**Pseudomonas putida valS (Valine--tRNA ligase)**

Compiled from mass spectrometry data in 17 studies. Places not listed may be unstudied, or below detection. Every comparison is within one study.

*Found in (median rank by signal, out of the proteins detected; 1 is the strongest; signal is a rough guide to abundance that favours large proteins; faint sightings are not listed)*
  cultured cells	#110 of 2000 (16 studies, middle half 86 to 180)

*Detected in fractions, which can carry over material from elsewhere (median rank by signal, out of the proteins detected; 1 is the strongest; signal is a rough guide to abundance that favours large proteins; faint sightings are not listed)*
  cultured cells, membranes	#88 of 2400 (1 study)

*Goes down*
  CRISPRi of PP_0813, PP_0815, PP_1317 vs control strain — Pseudomonas putida KT2440 isoprenol-producing CRISPRi strains — 1.9× (n=3)
  CRISPRi PP_0368+PP_0751+PP_0812+PP_0815 vs control strain — Pseudomonas putida KT2440 CRISPRi strains engineered for isoprenol production — 2.9× (n=3)
  CRISPRi PP_0368+PP_0812+PP_0813+PP_0815 vs control strain — Pseudomonas putida KT2440 CRISPRi strains engineered for isoprenol production — 4.1× (n=3)
  CRISPRi PP_0368+PP_0812+PP_0815+PP_2136 vs control strain — Pseudomonas putida KT2440 CRISPRi strains engineered for isoprenol production — 3.7× (n=3)
  CRISPRi PP_0751+PP_0815+PP_4189 vs control strain — Pseudomonas putida KT2440 CRISPRi strains engineered for isoprenol production — 1.9× (n=3); this study has 4 more such comparisons